== Danio rerio Eukaryotic translation initiation factor 5A (eif5a2) ==

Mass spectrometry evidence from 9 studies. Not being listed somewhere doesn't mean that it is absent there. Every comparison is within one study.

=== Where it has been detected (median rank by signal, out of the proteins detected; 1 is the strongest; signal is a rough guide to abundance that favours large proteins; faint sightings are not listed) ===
  endothelial cells [#170 of 2000 (1 study)]
  larval trunk [#400 of 5700 (1 study)]
  liver [#460 of 5200 (1 study)]
  eye [#640 of 2700 (1 study)]
  testis [#440 of 1100 (1 study)]
  atrium [#1100 of 5300 (1 study)]
  ventricle [#1100 of 5000 (1 study)]
  PAC2 cells [#1900 of 6400 (1 study)]
  sperm [#2100 of 4700 (1 study)]

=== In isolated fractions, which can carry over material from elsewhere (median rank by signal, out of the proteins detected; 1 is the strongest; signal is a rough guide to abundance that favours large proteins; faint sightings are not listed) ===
  lens, cortex [#80 of 1600 (1 study)]
  lens, nucleus [#150 of 1500 (1 study)]

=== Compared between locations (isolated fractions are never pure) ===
  lens nucleus vs lens cortex [lens of adult wild-type AB zebrafish]: 1.9x lower (n=3)